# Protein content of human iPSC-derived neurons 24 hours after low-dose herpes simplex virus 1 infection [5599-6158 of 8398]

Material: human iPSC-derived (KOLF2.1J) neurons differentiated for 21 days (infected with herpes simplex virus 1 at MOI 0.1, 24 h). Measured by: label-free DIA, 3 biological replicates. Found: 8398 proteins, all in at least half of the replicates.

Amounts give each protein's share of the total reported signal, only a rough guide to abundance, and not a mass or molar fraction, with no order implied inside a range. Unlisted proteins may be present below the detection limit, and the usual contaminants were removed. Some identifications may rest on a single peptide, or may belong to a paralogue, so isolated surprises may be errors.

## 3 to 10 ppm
AATF, Protein AATF
ABHD4, (Lyso)-N-acylphosphatidylethanolamine lipase
ACHE, Acetylcholinesterase
ACTB, Actin, cytoplasmic 1
ACTR6, Actin-related protein 6
ACTR8, Actin-related protein 8
ACVR2B, Activin receptor type-2B
ACY1, Aminoacylase-1
ADAM19, Disintegrin and metalloproteinase domain-containing protein 19
ADCY3, Adenylate cyclase type 3
ADGRB2/ADGRB3, Adhesion G protein-coupled receptor B2
AHNAK, Neuroblast differentiation-associated protein AHNAK
AJM1, Apical junction component 1 homolog
AKAP8, A-kinase anchor protein 8
AKT2, RAC-beta serine/threonine-protein kinase
ALDH1A1, Aldehyde dehydrogenase 1A1
ALG10B/ALG10, Dol-P-Glc:Glc(2)Man(9)GlcNAc(2)-PP-Dol alpha-1,2-glucosyltransferase
ALG12, Dol-P-Man:Man(7)GlcNAc(2)-PP-Dol alpha-1,6-mannosyltransferase
ANGEL2, Protein angel homolog 2
ANK1, Ankyrin-1
ANKS1B, Ankyrin repeat and sterile alpha motif domain-containing protein 1B
ANXA1, Annexin A1
ANXA11, Annexin A11
AP5M1, AP-5 complex subunit mu-1
APBB2, Amyloid beta precursor protein binding family B member 2
APH1A, Gamma-secretase subunit APH-1A
AQP11, Aquaporin-11
ARAF, Serine/threonine-protein kinase A-Raf
ARHGAP28, Rho GTPase-activating protein 28
ARHGEF17, Rho guanine nucleotide exchange factor 17
ASB6, Ankyrin repeat and SOCS box protein 6
ASPHD1, Aspartate beta-hydroxylase domain-containing protein 1
ATP6V0A2, V-type proton ATPase 116 kDa subunit a 2
ATP6V1E2, V-type proton ATPase subunit E 2
B3GALNT1, UDP-GalNAc:beta-1,3-N-acetylgalactosaminyltransferase 1
B3GLCT, Beta-1,3-glucosyltransferase
BAZ2A, Bromodomain adjacent to zinc finger domain protein 2A
BBS2, BBSome complex member BBS2
BBS7, BBSome complex member BBS7
BECN1, Beclin-1
BNIP2, BCL2/adenovirus E1B 19 kDa protein-interacting protein 2
BRWD3, Bromodomain and WD repeat-containing protein 3
C2CD2, C2 domain-containing protein 2
C3orf38, Uncharacterized protein C3orf38
C5orf22, UPF0489 protein C5orf22
C6orf89, Bombesin receptor-activated protein C6orf89
CABLES2, CDK5 and ABL1 enzyme substrate 2
CACNA2D3, Voltage-dependent calcium channel subunit alpha-2/delta-3
CALB2, Calretinin
CAPN10, Calpain-10
CBLL1, E3 ubiquitin-protein ligase Hakai
CBX2, Chromobox protein homolog 2
CCP110, Centriolar coiled-coil protein of 110 kDa
CCSER1, Serine-rich coiled-coil domain-containing protein 1
CD55, Complement decay-accelerating factor
CEP44, Centrosomal protein of 44 kDa
CEP85, Centrosomal protein of 85 kDa
CFAP410, Cilia- and flagella-associated protein 410
CHD1L, Chromodomain-helicase-DNA-binding protein 1-like
CHD6, Chromodomain-helicase-DNA-binding protein 6
CHKB, Choline/ethanolamine kinase
CHM, Rab proteins geranylgeranyltransferase component A 1
CHMP2B, Charged multivesicular body protein 2b
CHN2, Beta-chimaerin
CHPF, Chondroitin sulfate synthase 2
CHRNB4, Neuronal acetylcholine receptor subunit beta-4
CHST14, Carbohydrate sulfotransferase 14
CKAP2, Cytoskeleton-associated protein 2
CLK1, Dual specificity protein kinase CLK1
CLK3, Dual specificity protein kinase CLK3
CLN8, Protein CLN8
CLSTN1, Calsyntenin-1
CLSTN2, Calsyntenin-2
CMBL, Carboxymethylenebutenolidase homolog
CNKSR2, Connector enhancer of kinase suppressor of ras 2
COA1, Cytochrome c oxidase assembly factor 1 homolog
COG7, Conserved oligomeric Golgi complex subunit 7
COL18A1, Collagen alpha-1(XVIII) chain
COMMD10, COMM domain-containing protein 10
COQ3, Ubiquinone biosynthesis O-methyltransferase, mitochondrial
COX6A1, Cytochrome c oxidase subunit 6A1, mitochondrial
CRELD1, Protein disulfide isomerase CRELD1
CRLF3, Cytokine receptor-like factor 3
CRTAP, Cartilage-associated protein
CRYL1, Lambda-crystallin homolog
CSRP2, Cysteine and glycine-rich protein 2
CTDSPL2, CTD small phosphatase-like protein 2
CTSZ, Cathepsin Z
CTU1, Cytoplasmic tRNA 2-thiolation protein 1
CUL9, Cullin-9
CUX1, Protein CASP
CYB5D2, Neuferricin
CYP2U1, Cytochrome P450 2U1
DAGLA, Diacylglycerol lipase-alpha
DCAF16, DDB1- and CUL4-associated factor 16
DCTD, Deoxycytidylate deaminase
DDX19B, ATP-dependent RNA helicase DDX19B
DDX31, ATP-dependent DNA helicase DDX31
DENND11, DENN domain-containing protein 11
DENND1A, DENN domain-containing protein 1A
DENND5B, DENN domain-containing protein 5B
DEPDC5, GATOR1 complex protein DEPDC5
DESI2, Deubiquitinase DESI2
DGKQ, Diacylglycerol kinase theta
DHFR, Dihydrofolate reductase
DHODH, Dihydroorotate dehydrogenase (quinone), mitochondrial
DHX34, Probable ATP-dependent RNA helicase DHX34
DLL3, Delta-like protein 3
DNAJC2, DnaJ homolog subfamily C member 2
DNAJC30, DnaJ homolog subfamily C member 30, mitochondrial
DNMBP, Dynamin-binding protein
DNMT3B, DNA (cytosine-5)-methyltransferase 3B
DOC2A, Double C2-like domain-containing protein alpha
DOCK1, Dedicator of cytokinesis protein 1
DOP1A, Protein DOP1A
DPP8, Dipeptidyl peptidase 8
DPY19L1, Protein C-mannosyl-transferase DPY19L1
DPY30, Protein dpy-30 homolog
DTD2, D-aminoacyl-tRNA deacylase 2
ECD, Protein ecdysoneless homolog
ECE1, Endothelin-converting enzyme 1
ECHDC3, Enoyl-CoA hydratase domain-containing protein 3, mitochondrial
EEF1AKMT1, EEF1A lysine methyltransferase 1
EFCAB7, EF-hand calcium-binding domain-containing protein 7
ELAPOR1, Endosome/lysosome-associated apoptosis and autophagy regulator 1
ELOA, Elongin-A
ELP5, Elongator complex protein 5
EMSY, BRCA2-interacting transcriptional repressor EMSY
ENSA, Alpha-endosulfine
ENTPD4, Ectonucleoside triphosphate diphosphohydrolase 4
EPAS1, Endothelial PAS domain-containing protein 1
EPDR1, Mammalian ependymin-related protein 1
EZH2, Histone-lysine N-methyltransferase EZH2
FADD, FAS-associated death domain protein
FADS3, Fatty acid desaturase 3
FAH, Fumarylacetoacetase
FAM177A1, Protein FAM177A1
FAM234A, Protein FAM234A
FAM78B, Protein FAM78B
FANCD2, Fanconi anemia group D2 protein
FBXO9, F-box only protein 9
FEM1B, Protein fem-1 homolog B
FEZ1, Fasciculation and elongation protein zeta-1
FGF12, Fibroblast growth factor 12
FIGNL2, Fidgetin-like protein 2
FJX1, Four-jointed box protein 1
FKRP, Ribitol 5-phosphate transferase FKRP
FNDC10, Fibronectin type III domain-containing protein 10
FOXK2, Forkhead box protein K2
FRMD4B, FERM domain-containing protein 4B
FRMD5, FERM domain-containing protein 5
FUCA2, Plasma alpha-L-fucosidase
FXYD6, FXYD domain-containing ion transport regulator 6
GABRG2, Gamma-aminobutyric acid receptor subunit gamma-2
GALK2, N-acetylgalactosamine kinase
GALNT17, Polypeptide N-acetylgalactosaminyltransferase 17
GATAD2A, Transcriptional repressor p66-alpha
GATAD2B, Transcriptional repressor p66-beta
GATB, Glutamyl-tRNA(Gln) amidotransferase subunit B, mitochondrial
GATC, Glutamyl-tRNA(Gln) amidotransferase subunit C, mitochondrial
GEMIN8, Gem-associated protein 8
GFRA1, GDNF family receptor alpha-1
GLT8D1, Glycosyltransferase 8 domain-containing protein 1
GMEB2/GMEB1, Glucocorticoid modulatory element-binding protein 2
GPN2, GPN-loop GTPase 2
GRB10, Growth factor receptor-bound protein 10
GREB1L, GREB1-like protein
GRM3, Metabotropic glutamate receptor 3
GSKIP, GSK3B-interacting protein
GTF2H1, General transcription factor IIH subunit 1
GTF2H4, General transcription factor IIH subunit 4
H6PD, GDH/6PGL endoplasmic bifunctional protein
HACD2, Very-long-chain (3R)-3-hydroxyacyl-CoA dehydratase 2
HDAC5, Histone deacetylase 5
HDAC8, Histone deacetylase 8
HELI, DNA replication helicase from Human herpesvirus 1
HELZ, Probable helicase with zinc finger domain
HEMK2, Methyltransferase HEMK2
HGSNAT, Heparan-alpha-glucosaminide N-acetyltransferase
HIC2, Hypermethylated in cancer 2 protein
HIGD2A, HIG1 domain family member 2A, mitochondrial
HMGCR, 3-hydroxy-3-methylglutaryl-coenzyme A reductase
HNF1B/HNF1A/HMBOX1, Hepatocyte nuclear factor 1-beta
HPCAL4, Hippocalcin-like protein 4
HSD17B2, 17-beta-hydroxysteroid dehydrogenase type 2
HYI, Putative hydroxypyruvate isomerase
HYPK, Huntingtin-interacting protein K
IDUA, Alpha-L-iduronidase
IFRD1, Interferon-related developmental regulator 1
IFT70A/IFT70B, Intraflagellar transport protein 70A
IGDCC3, Immunoglobulin superfamily DCC subclass member 3
IKZF4, Zinc finger protein Eos
INPP5E, Phosphatidylinositol polyphosphate 5-phosphatase type IV
INTS14, Integrator complex subunit 14
IQSEC2, IQ motif and SEC7 domain-containing protein 2
IRF3, Interferon regulatory factor 3
ISG20L2, Interferon-stimulated 20 kDa exonuclease-like 2
ITGA6, Integrin alpha-6
ITGAV, Integrin alpha-V
ITPKC, Inositol-trisphosphate 3-kinase C
ITSN2, Intersectin-2
JAG2, Protein jagged-2
JMY, Junction-mediating and -regulatory protein
KBTBD4, Kelch repeat and BTB domain-containing protein 4
KCNC1, Voltage-gated potassium channel KCNC1
KCNJ6, G protein-activated inward rectifier potassium channel 2
KCTD10, BTB/POZ domain-containing adapter for CUL3-mediated RhoA degradation protein 3
KDM5A, Lysine-specific demethylase 5A
KHDRBS2, KH domain-containing, RNA-binding, signal transduction-associated protein 2
KIAA0319L, Dyslexia-associated protein KIAA0319-like protein
KIAA1191, Putative monooxygenase p33MONOX
KIAA1671, Uncharacterized protein KIAA1671
KIAA2013, Uncharacterized protein KIAA2013
KIF22, Kinesin-like protein KIF22
KIF26B/KIF26A, Kinesin-like protein KIF26B
KIN, DNA/RNA-binding protein KIN17
KIRREL1, Kin of IRRE-like protein 1
KLHL3, Kelch-like protein 3
KRIT1, Krev interaction trapped protein 1
L3MBTL3, Lethal(3)malignant brain tumor-like protein 3
LAGE3, EKC/KEOPS complex subunit LAGE3
LAMA5, Laminin subunit alpha-5
LAMC1, Laminin subunit gamma-1
LAPTM4B, Lysosomal-associated transmembrane protein 4B
LEPROTL1, Leptin receptor overlapping transcript-like 1
LMBR1, Limb region 1 protein homolog
LMO3, LIM domain only protein 3
LPIN1, Phosphatidate phosphatase LPIN1
LPP, Lipoma-preferred partner
LRP1B, Low-density lipoprotein receptor-related protein 1B
LRP8, Low-density lipoprotein receptor-related protein 8
LRRC24, Leucine-rich repeat-containing protein 24
LRRC28, Leucine-rich repeat-containing protein 28
LRRC49, Leucine-rich repeat-containing protein 49
LRRTM1, Leucine-rich repeat transmembrane neuronal protein 1
LTV1, Protein LTV1 homolog
LZTR1, Leucine-zipper-like transcriptional regulator 1
MAB21L1/MAB21L2, Putative nucleotidyltransferase MAB21L1
MAD2L1, Mitotic spindle assembly checkpoint protein MAD2A
MAD2L1BP, MAD2L1-binding protein
MAGI3, Membrane-associated guanylate kinase, WW and PDZ domain-containing protein 3
MAN1A2, Mannosyl-oligosaccharide 1,2-alpha-mannosidase IB
MAN2A1, Alpha-mannosidase 2
MAN2A2, Alpha-mannosidase 2x
MANEAL, Glycoprotein endo-alpha-1,2-mannosidase-like protein
MAP2K3, Dual specificity mitogen-activated protein kinase kinase 3
MAP2K5, Dual specificity mitogen-activated protein kinase kinase 5
MAP3K10, Mitogen-activated protein kinase kinase kinase 10
MAP7, Ensconsin
MAPK8IP2, C-Jun-amino-terminal kinase-interacting protein 2
MAPKAP1, Target of rapamycin complex 2 subunit MAPKAP1
MCEE, Methylmalonyl-CoA epimerase, mitochondrial
MCOLN1, Mucolipin-1
MCRIP1, Mapk-regulated corepressor-interacting protein 1
MED19, Mediator of RNA polymerase II transcription subunit 19
MED20, Mediator of RNA polymerase II transcription subunit 20
MEGF8, Multiple epidermal growth factor-like domains protein 8
MFSD3, Major facilitator superfamily domain-containing protein 3
MFSD6, Major facilitator superfamily domain-containing protein 6
MIA2/CTAGE1, Melanoma inhibitory activity protein 2
MIB1, E3 ubiquitin-protein ligase MIB1
MICU2, Calcium uptake protein 2, mitochondrial
MID1, E3 ubiquitin-protein ligase Midline-1
MIEN1, Migration and invasion enhancer 1
MOB3B, MOB kinase activator 3B
MORN4, MORN repeat-containing protein 4
MOV10, Helicase MOV-10
MPND, MPN domain-containing protein
MRFAP1, MORF4 family-associated protein 1
MRPL51, Large ribosomal subunit protein mL51
MRPS12, Small ribosomal subunit protein uS12m
MRPS18C, Small ribosomal subunit protein bS18m
MSL1, Male-specific lethal 1 homolog
MTERF3, Transcription termination factor 3, mitochondrial
MTO1, 5-taurinomethyluridine-[tRNA] synthase subunit MTO1, mitochondrial
MTRES1, Mitochondrial transcription rescue factor 1
MYL3/MYL1, Myosin light chain 3
MYL6B, Myosin light chain 6B
NAB2, NGFI-A-binding protein 2
NADSYN1, Glutamine-dependent NAD(+) synthetase
NCKAP5L, Nck-associated protein 5-like
NCOR1, Nuclear receptor corepressor 1
NDEL1, Nuclear distribution protein nudE-like 1
NDUFB1, NADH dehydrogenase [ubiquinone] 1 beta subcomplex subunit 1
NDUFS6, NADH dehydrogenase [ubiquinone] iron-sulfur protein 6, mitochondrial
NDUFV3, NADH dehydrogenase [ubiquinone] flavoprotein 3, mitochondrial
NEU1, Sialidase-1
NEURL4, Neuralized-like protein 4
NFKBIE, NF-kappa-B inhibitor epsilon
NHERF2, Na(+)/H(+) exchange regulatory cofactor NHE-RF2
NLRX1, NLR family member X1
NMRAL1, NmrA-like family domain-containing protein 1
NOL4L, Nucleolar protein 4-like
NOP14, Nucleolar protein 14
NOP16, Nucleolar protein 16
NRDE2, Nuclear exosome regulator NRDE2
NRP2, Neuropilin-2
NSUN4, 5-cytosine rRNA methyltransferase NSUN4
NUDT9, ADP-ribose pyrophosphatase, mitochondrial
NXPH2/NXPH1, Neurexophilin-2
OGFRL1, Opioid growth factor receptor-like protein 1
OSTF1, Osteoclast-stimulating factor 1
OTX1/OTX2, Homeobox protein OTX1
OXNAD1, Oxidoreductase NAD-binding domain-containing protein 1
PALM2AKAP2, PALM2-AKAP2 fusion protein
PALS1, Protein PALS1
PAN2, PAN2-PAN3 deadenylation complex catalytic subunit PAN2
PAN3, PAN2-PAN3 deadenylation complex subunit PAN3
PAQR3, Progestin and adipoQ receptor family member 3
PARD6G, Partitioning defective 6 homolog gamma
PBK, Lymphokine-activated killer T-cell-originated protein kinase
PBXIP1, Pre-B-cell leukemia transcription factor-interacting protein 1
PCBD1, Pterin-4-alpha-carbinolamine dehydratase
PCDH9, Protocadherin-9
PCSK2, Neuroendocrine convertase 2
PCYT1B, Choline-phosphate cytidylyltransferase B
PDCD2, Programmed cell death protein 2
PDE4C, 3',5'-cyclic-AMP phosphodiesterase 4C
PDF, Peptide deformylase, mitochondrial
PDLIM4, PDZ and LIM domain protein 4
PEAK1, Inactive tyrosine-protein kinase PEAK1
PELI1, E3 ubiquitin-protein ligase pellino homolog 1
PEX6, Peroxisomal ATPase PEX6
PFDN5, Prefoldin subunit 5
PHAX, Phosphorylated adapter RNA export protein
PHF1, PHD finger protein 1
PHF3, PHD finger protein 3
PHKA1, Phosphorylase b kinase regulatory subunit alpha, skeletal muscle isoform
PHKG2, Phosphorylase b kinase gamma catalytic chain, liver/testis isoform
PIAS3/PIAS2, E3 SUMO-protein ligase PIAS3
PIGA, Phosphatidylinositol N-acetylglucosaminyltransferase subunit A
PIGG, GPI ethanolamine phosphate transferase 2, catalytic subunit
PIK3R2, Phosphatidylinositol 3-kinase regulatory subunit beta
PIP5K1A, Phosphatidylinositol 4-phosphate 5-kinase type-1 alpha
PIR, Pirin
PLEKHG2, Pleckstrin homology domain-containing family G member 2
PMS1, PMS1 protein homolog 1
PMS2, Mismatch repair endonuclease PMS2
PNMA3, Paraneoplastic antigen Ma3
PNMA8B, Paraneoplastic antigen-like protein 8B
PNMA8C, Paraneoplastic antigen-like protein 8C
POGK, Pogo transposable element with KRAB domain
POLR3D, DNA-directed RNA polymerase III subunit RPC4
POP7, Ribonuclease P protein subunit p20
PPP1R37, Protein phosphatase 1 regulatory subunit 37
PPP1R9A, Neurabin-1
PPP2R2C, Serine/threonine-protein phosphatase 2A 55 kDa regulatory subunit B gamma isoform
PPP4R3B, Serine/threonine-protein phosphatase 4 regulatory subunit 3B
PRC1, Protein regulator of cytokinesis 1
PRDM10, PR domain zinc finger protein 10
PRKAR1B, cAMP-dependent protein kinase type I-beta regulatory subunit
PRKCG, Protein kinase C gamma type
PRKCZ, Protein kinase C zeta type
PRMT6, Protein arginine N-methyltransferase 6
PRODH, Proline dehydrogenase 1, mitochondrial
PTOV1/MED25, Prostate tumor-overexpressed gene 1 protein
PTPRJ, Receptor-type tyrosine-protein phosphatase eta
PTPRN2, Receptor-type tyrosine-protein phosphatase N2
PTRH1, Peptidyl-tRNA hydrolase
PXMP2, Peroxisomal membrane protein 2
PYGL, Glycogen phosphorylase, liver form
QPCTL, Glutaminyl-peptide cyclotransferase-like protein
RAB31, Ras-related protein Rab-31
RAB36, Ras-related protein Rab-36
RAB40B/RAB40C, Ras-related protein Rab-40B
RAD17, Cell cycle checkpoint protein RAD17
RAD9A, Cell cycle checkpoint control protein RAD9A
RADIL, Ras-associating and dilute domain-containing protein
RADX, RPA-related protein RADX
RAI1, Retinoic acid-induced protein 1
RELL1, RELT-like protein 1
RETREG1, Reticulophagy regulator 1
RGMA, Repulsive guidance molecule A
RHBDD3, Rhomboid domain-containing protein 3
RHOQ, Rho-related GTP-binding protein RhoQ
RIF1, Telomere-associated protein RIF1
RIN1, Ras and Rab interactor 1
RIOX1, Ribosomal oxygenase 1
RNASEH2C, Ribonuclease H2 subunit C
RNF14, E3 ubiquitin-protein ligase RNF14
RNF149, E3 ubiquitin-protein ligase RNF149
RNF152, E3 ubiquitin-protein ligase RNF152
RNF213, E3 ubiquitin-protein ligase RNF213
ROR2, Tyrosine-protein kinase transmembrane receptor ROR2
RP9, Retinitis pigmentosa 9 protein
RPIA, Ribose-5-phosphate isomerase
RPP25L, Ribonuclease P protein subunit p25-like protein
RPS6KC1, Ribosomal protein S6 kinase delta-1
RPUSD2, Pseudouridylate synthase RPUSD2
RRP15, RRP15-like protein
RRP7A, Ribosomal RNA-processing protein 7 homolog A
RTL8A, Retrotransposon Gag-like protein 8A
RUNDC1, RUN domain-containing protein 1
S100A13, Protein S100-A13
SALL2/SALL3/SALL1, Sal-like protein 2
SARAF, Store-operated calcium entry-associated regulatory factor
SCML2, Sex comb on midleg-like protein 2
SCRN2, Secernin-2
SCUBE1, Signal peptide, CUB and EGF-like domain-containing protein 1
SEC14L1, SEC14-like protein 1
SEC22A, Vesicle-trafficking protein SEC22a
SEC24D, Protein transport protein Sec24D
SELENOO, Protein adenylyltransferase SelO, mitochondrial
SEMA4F, Semaphorin-4F
SEPSECS, O-phosphoseryl-tRNA(Sec) selenium transferase
SETD1A, Histone-lysine N-methyltransferase SETD1A
SETD1B, Histone-lysine N-methyltransferase SETD1B
SETD9, SET domain-containing protein 9
SFXN4, Sideroflexin-4
SGSH, N-sulphoglucosamine sulphohydrolase
SGSM2, Small G protein signaling modulator 2
SH3GL3, Endophilin-A3
SH3RF1, E3 ubiquitin-protein ligase SH3RF1
SHC2, SHC-transforming protein 2
SHISA2, Protein shisa-2 homolog
SIAE, Sialate O-acetylesterase
SIAH1, E3 ubiquitin-protein ligase SIAH1
SIDT2, SID1 transmembrane family member 2
SIM1, Single-minded homolog 1
SLC16A7, Monocarboxylate transporter 2
SLC22A15, Solute carrier family 22 member 15
SLC25A25, Mitochondrial adenyl nucleotide antiporter SLC25A25
SLC25A27, Mitochondrial uncoupling protein 4
SLC25A32, Solute carrier family 25 member 32
SLC25A33, Solute carrier family 25 member 33
SLC27A1, Long-chain fatty acid transport protein 1
SLC2A6, Solute carrier family 2, facilitated glucose transporter member 6
SLC35C1, GDP-fucose transporter 1
SLC38A7, Sodium-coupled neutral amino acid transporter 7
SMARCD2, SWI/SNF-related matrix-associated actin-dependent regulator of chromatin subfamily D member 2
SMC5, Structural maintenance of chromosomes protein 5
SMG7, Nonsense-mediated mRNA decay factor SMG7
SMIM12, Small integral membrane protein 12
SMNDC1, Survival of motor neuron-related-splicing factor 30
SNAP29, Synaptosomal-associated protein 29
SNRK, SNF-related serine/threonine-protein kinase
SNRPC, U1 small nuclear ribonucleoprotein C
SNX14, Sorting nexin-14
SNX19, Sorting nexin-19
SOAT1, Sterol O-acyltransferase 1
SPARC, SPARC
SPATA20, Spermatogenesis-associated protein 20
SPATS2L, SPATS2-like protein
SPECC1, Cytospin-B
SPEN, Msx2-interacting protein
SPIN2B/SPIN2A, Spindlin-2B
SPINT2, Kunitz-type protease inhibitor 2
SPRY2, Protein sprouty homolog 2
STAM2, Signal transducing adapter molecule 2
STIM2, Stromal interaction molecule 2
STX17, Syntaxin-17
STXBP6, Syntaxin-binding protein 6
SUPT3H, Transcription initiation protein SPT3 homolog
SVIL, Supervillin
SWAP70, Switch-associated protein 70
SYNGAP1, Ras/Rap GTPase-activating protein SynGAP
SYT6, Synaptotagmin-6
TAB3, TGF-beta-activated kinase 1 and MAP3K7-binding protein 3
TACC1, Transforming acidic coiled-coil-containing protein 1
TANGO6, Transport and Golgi organization protein 6 homolog
TASOR, Protein TASOR
TASOR2, Protein TASOR 2
TBC1D1, TBC1 domain family member 1
TCEAL5/TCEAL3, Transcription elongation factor A protein-like 5
TEFM, Transcription elongation factor, mitochondrial
TEX264, Testis-expressed protein 264
THADA, tRNA (32-2'-O)-methyltransferase regulator THADA
THAP12, 52 kDa repressor of the inhibitor of the protein kinase
TK1, Thymidine kinase, cytosolic
TMA16, Translation machinery-associated protein 16
TMBIM6, Bax inhibitor 1
TMEM106B, Transmembrane protein 106B
TMEM126B, Complex I assembly factor TMEM126B, mitochondrial
TMEM130, Transmembrane protein 130
TMEM143, Transmembrane protein 143
TMEM167B, Protein kish-B
TMEM181, Transmembrane protein 181
TMEM186, Transmembrane protein 186
TMEM19, Transmembrane protein 19
TMEM192, Transmembrane protein 192
TMEM209, Transmembrane protein 209
TMEM231, Transmembrane protein 231
TMEM38A, Trimeric intracellular cation channel type A
TMEM63C, Osmosensitive cation channel TMEM63C
TNFRSF10B, Tumor necrosis factor receptor superfamily member 10B
TNS1, Tensin-1
TONSL, Tonsoku-like protein
TOP3B, DNA topoisomerase 3-beta-1
TOR1B, Torsin-1B
TOX4, TOX high mobility group box family member 4
TPGS2, Tubulin polyglutamylase complex subunit 2
TRABD, TraB domain-containing protein
TRAF4, TNF receptor-associated factor 4
TRIM13, E3 ubiquitin-protein ligase TRIM13
TRIM25, E3 ubiquitin/ISG15 ligase TRIM25
TRMT61A, tRNA (adenine(58)-N(1))-methyltransferase catalytic subunit TRMT61A
TSC22D1, TSC22 domain family protein 1
TSEN15, tRNA-splicing endonuclease subunit Sen15
TSPAN7, Tetraspanin-7
TTC1, Tetratricopeptide repeat protein 1
TTC13, Tetratricopeptide repeat protein 13
TTC21B, Tetratricopeptide repeat protein 21B
TTC33, Tetratricopeptide repeat protein 33
TUB, Tubby protein homolog
TWNK, Twinkle mtDNA helicase
UBE2C, Ubiquitin-conjugating enzyme E2 C
UBE2E1, Ubiquitin-conjugating enzyme E2 E1
UBL3, Ubiquitin-like protein 3
UBL4A, Ubiquitin-like protein 4A
UBL7, Ubiquitin-like protein 7
UBQLN1, Ubiquilin-1
UBQLN2, Ubiquilin-2
UNC5D, Netrin receptor UNC5D
UQCR11, Cytochrome b-c1 complex subunit 10
UQCRH, Cytochrome b-c1 complex subunit 6, mitochondrial
URGCP, Up-regulator of cell proliferation
US8.5, US8.5 protein from Human herpesvirus 1
USB1, U6 snRNA phosphodiesterase 1
USP3, Ubiquitin carboxyl-terminal hydrolase 3
USP31, Ubiquitin carboxyl-terminal hydrolase 31
UTP11, Probable U3 small nucleolar RNA-associated protein 11
VAMP7, Vesicle-associated membrane protein 7
VPS13D, Intermembrane lipid transfer protein VPS13D
VPS37A, Vacuolar protein sorting-associated protein 37A
VPS72, Vacuolar protein sorting-associated protein 72 homolog
VRK3, Serine/threonine-protein kinase VRK3
VWA8, von Willebrand factor A domain-containing protein 8
WAPL, Wings apart-like protein homolog
WDFY2, WD repeat and FYVE domain-containing protein 2
WDR19, WD repeat-containing protein 19
WDR35, WD repeat-containing protein 35
WDR4, tRNA (guanine-N(7)-)-methyltransferase non-catalytic subunit WDR4
WDR73, Integrator complex assembly factor WDR73
WDR81, WD repeat-containing protein 81
WHR1, Winged helix repair factor 1
WTAP, Pre-mRNA-splicing regulator WTAP
YIPF6, Protein YIPF6
ZBTB10, Zinc finger and BTB domain-containing protein 10
ZC3H12C, Probable ribonuclease ZC3H12C
ZC3HAV1, Zinc finger CCCH-type antiviral protein 1
ZC4H2, Zinc finger C4H2 domain-containing protein
ZCCHC8, Zinc finger CCHC domain-containing protein 8
ZDHHC13, Palmitoyltransferase ZDHHC13
ZDHHC21, Palmitoyltransferase ZDHHC21
ZDHHC6, Palmitoyltransferase ZDHHC6
ZFX/ZFY, Zinc finger X-chromosomal protein
ZFYVE16, Zinc finger FYVE domain-containing protein 16
ZFYVE9, Zinc finger FYVE domain-containing protein 9
ZGPAT, Zinc finger CCCH-type with G patch domain-containing protein
ZMAT2, Zinc finger matrin-type protein 2
ZNF250, Zinc finger protein 250
ZNF281, Zinc finger protein 281
ZNF318, Zinc finger protein 318
ZNF324/ZNF324B, Zinc finger protein 324A
ZNF358, Zinc finger protein 358
ZNF48, Zinc finger protein 48
ZNF609, Zinc finger protein 609
ZNF629, Zinc finger protein 629
ZNF800, Zinc finger protein 800
ZWILCH, Protein zwilch homolog